Title: At1g69250, Uncharacterized protein, Arabidopsis thaliana

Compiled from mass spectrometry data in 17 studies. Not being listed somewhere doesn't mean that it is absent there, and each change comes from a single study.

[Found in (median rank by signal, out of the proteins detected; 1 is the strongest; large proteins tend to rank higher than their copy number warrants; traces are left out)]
- dry seed  #840 of 2800 (1 study)
- shoot  #2000 of 3700 (1 study)
- seedling  #2300 of 4300 (7 studies, 1600 to 3800)
- root  #2800 of 6200 (2 studies, 1700 to 3900)
- leaf  #2200 of 3600 (2 studies, 1800 to 2700)
- whole plant  #2600 of 4500 (4 studies, 2000 to 2800)

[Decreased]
- carbon starvation vs control with carbon [Arabidopsis thaliana Col-0 plants]: 3x (n=4)
- carbon starvation vs control with carbon, in atg5 knockout [Arabidopsis thaliana plants]: 5.3x (n=4)
- carbon starvation vs control with carbon, in atg7 knockout [Arabidopsis thaliana plants]: 4.1x (n=4)
- carbon starvation vs control with carbon, in atg8 nine-gene mutant [Arabidopsis thaliana plants]: 4.2x (n=4)

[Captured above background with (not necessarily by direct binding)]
- 3HA-FBW2 pull-down vs Col-0 control [anti-HA immunoprecipitates from Arabidopsis thaliana seedlings]: 7.2x (n=4)
- 3HA-FBW2 pull-down in ago1-27 mutant vs Col-0 control [anti-HA immunoprecipitates from Arabidopsis thaliana seedlings]: 8.9x (n=4)